Pseudomonas aeruginosa Lipopolysaccharide heptosyltransferase 1 (waaC)

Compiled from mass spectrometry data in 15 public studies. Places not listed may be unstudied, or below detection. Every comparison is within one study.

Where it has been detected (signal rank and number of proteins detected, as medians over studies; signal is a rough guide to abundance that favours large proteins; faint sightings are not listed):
cultured cells (Pseudomonas aeruginosa with Pseudomonas phage WCHPA-P1) | rank 780 of 3400 (1 study)
pellicle biofilm | rank 920 of 1800 (1 study)
cultured cells (Pseudomonas aeruginosa with Pseudomonas phage phiKZ) | rank 1300 of 3000 (2 studies, 1100 to 1500)
cultured cells | rank 1300 of 2800 (13 studies, middle half 1100 to 1700)
intracellular in epithelial cells (Pseudomonas aeruginosa with Homo sapiens) | rank 2800 of 4200 (1 study)

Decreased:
hydrogen peroxide (2 h) vs untreated 2 h control, in Pseudomonas aeruginosa clinical isolate LESB58 grown in cation-adjusted Mueller-Hinton broth: 7.8-fold (n=4)